# DG 39:2

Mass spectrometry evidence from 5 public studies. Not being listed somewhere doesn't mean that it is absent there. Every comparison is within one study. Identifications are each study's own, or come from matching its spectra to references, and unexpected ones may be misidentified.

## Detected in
* liver (Mus musculus)  2 studies
* sciatic nerve (Mus musculus)  1 study
* epididymal adipose tissue (Mus musculus)  1 study
* cerebral cortex (Mus musculus)  1 study
* inguinal adipose tissue (Mus musculus)  1 study
* perigonadal adipose tissue (Mus musculus)  1 study

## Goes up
* cerebral cortex of male C57BL/6J mice | aged (112 weeks) vs young (8 weeks) | 2.2x (n=5)